CCDC22, Coiled-coil domain-containing protein 22 in Sus scrofa

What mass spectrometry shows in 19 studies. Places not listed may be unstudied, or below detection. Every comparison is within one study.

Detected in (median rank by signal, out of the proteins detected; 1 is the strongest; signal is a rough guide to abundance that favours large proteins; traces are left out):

• kidney [no. 530 of 3300 (1 study)]
• pituitary gland [no. 1000 of 6400 (1 study)]
• anterior pituitary cells [no. 1600 of 6400 (1 study)]
• left ventricle [no. 1500 of 5000 (1 study)]
• oocytes [no. 950 of 1700 (1 study)]
• right ventricle [no. 1700 of 5000 (1 study)]
• left atrium [no. 1700 of 5200 (1 study)]
• endometrium [no. 1700 of 5100 (1 study)]
• right atrium [no. 1800 of 5200 (1 study)]
• lung [no. 2100 of 6100 (1 study)]
• stomach fundus [no. 1300 of 2400 (1 study)]
• caudate nucleus [no. 2000 of 5100 (1 study)]
• pancreatic ductal organoids [no. 2600 of 8300 (1 study)]
• cerebral cortex [no. 2000 of 4600 (1 study)]
• pancreas [no. 2400 of 6500 (2 studies, 2100 to 2800)]
• heart [no. 1600 of 2400 (1 study)]
• lung [no. 2200 of 4600 (1 study)]
• longissimus dorsi muscle [no. 2500 of 5100 (1 study)]
• granulosa cells [no. 2300 of 4300 (1 study)]
• lung lower lobe [no. 2000 of 3200 (1 study)]
• lung upper lobe [no. 2000 of 2900 (1 study)]
• liver [no. 2900 of 5600 (1 study)]
• heart left ventricle [no. 2300 of 3500 (1 study)]